# Ccdc6 – LD23434p in Drosophila melanogaster [Q9VVC8]

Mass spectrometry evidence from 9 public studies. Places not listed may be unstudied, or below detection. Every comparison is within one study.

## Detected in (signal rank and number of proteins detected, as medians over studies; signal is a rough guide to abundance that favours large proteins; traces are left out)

  testis — no. 1400 of 5700 (1 study)
  embryo — no. 1100 of 1600 (1 study)
  prepupa — no. 3300 of 6900 (1 study)
  head — no. 3400 of 5800 (2 studies, 3200 to 3600)

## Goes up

  P. entomophila infection (16 h) vs uninfected [dissected guts of adult male Drosophila melanogaster]: 1.6x (n=5)
  P. entomophila infection (16 h) vs uninfected [dissected guts of adult female Drosophila melanogaster]: 1.7x (n=5)

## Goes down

  salm knockdown vs wild type [indirect flight muscles of adult Drosophila melanogaster]: 3.2x (n=2)
  heterozygous dilp1 mutation vs mtDNA mutator alone [whole third instar Drosophila melanogaster larvae]: 2.3x (n=4)

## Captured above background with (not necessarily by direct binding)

  GFP-Fbxo42 pull-down vs GFP alone [anti-GFP pull-downs from ovaries of Drosophila melanogaster expressing GFP-tagged proteins]: quantified only in GFP-Fbxo42 (n=2)

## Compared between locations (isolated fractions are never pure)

  jump muscle vs flight muscle [Drosophila melanogaster]: 2.5x lower (n=2)